## eIF2Bepsilon, eIF-2B GDP-GTP exchange factor subunit epsilon, Drosophila melanogaster

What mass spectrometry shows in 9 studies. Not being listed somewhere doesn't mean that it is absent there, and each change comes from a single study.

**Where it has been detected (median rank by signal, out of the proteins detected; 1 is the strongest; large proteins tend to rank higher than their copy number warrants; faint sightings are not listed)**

- embryo: rank 460 of 1600 (1 study)
- larva: rank 1900 of 5100 (2 studies)
- prepupa: rank 2200 of 6900 (1 study)
- head: rank 2900 of 5800 (2 studies, 2300 to 3400)
- testis: rank 3000 of 5700 (1 study)

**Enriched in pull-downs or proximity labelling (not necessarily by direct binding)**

- cytosolic V5-TurboID vs lacZ without TurboID, in NeutrAvidin pull-downs of biotinylated proteins from fat body of Drosophila melanogaster larvae 0 h after wing imaginal disc ablation: 5.7× (n=3)
- Hrp48-GFP pull-down vs GFP alone, in anti-GFP pull-downs from ovaries of transgenic Drosophila melanogaster flies: quantified only in Hrp48 (n=3)
- Vasa-GFP pull-down vs GFP alone, in anti-GFP pull-downs from ovaries of transgenic Drosophila melanogaster flies: quantified only in Vasa (n=3)
- hangover-GFP anti-GFP IP vs untagged control anti-GFP IP, in nuclear extracts of Drosophila S2 cells: quantified only in hangover-GFP IP (n=3)